Title: NCU07657 (DNA mismatch repair protein HSM3 N-terminal domain-containing protein), Neurospora crassa

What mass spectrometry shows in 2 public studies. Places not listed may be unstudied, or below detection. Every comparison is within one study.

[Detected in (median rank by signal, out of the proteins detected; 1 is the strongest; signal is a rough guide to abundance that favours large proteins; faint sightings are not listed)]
cultured cells; rank 1600 of 3600 (1 study)
mycelium; rank 2100 of 3600 (1 study)
conidia; rank 2200 of 3600 (1 study)